== glaB – Alpha-1,3-galactosidase B, Bacteroides thetaiotaomicron ==

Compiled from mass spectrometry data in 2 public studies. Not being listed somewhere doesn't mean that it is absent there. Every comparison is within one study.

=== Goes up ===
  Bacteroides thetaiotaomicron VPI-5482 cultures in minimal medium | egg-white protein vs glucose as sole carbon source | 5.3-fold (n=3)
  Bacteroides thetaiotaomicron VPI-5482 cultures in minimal medium | mucin vs glucose as sole carbon source | 7.2-fold (n=3)
  Bacteroides thetaiotaomicron VPI-5482 cultures in minimal medium | soy protein vs glucose as sole carbon source | 8-fold (n=3)
  Bacteroides thetaiotaomicron VPI-5482 cultures in minimal medium | yeast protein vs glucose as sole carbon source | 8.2-fold (n=3)
  whole cells of Bacteroides thetaiotaomicron VPI-5482 | rokA (glucokinase) deletion vs wild type | 5.8-fold (n=5)
  whole cells of Bacteroides thetaiotaomicron VPI-5482 | rokA deletion in ppGpp0 background vs ppGpp0 alone | 6-fold (n=6)

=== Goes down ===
  whole cells of Bacteroides thetaiotaomicron VPI-5482 | BT1221 (G6PDH) deletion vs wild type | 4.3-fold (n=6)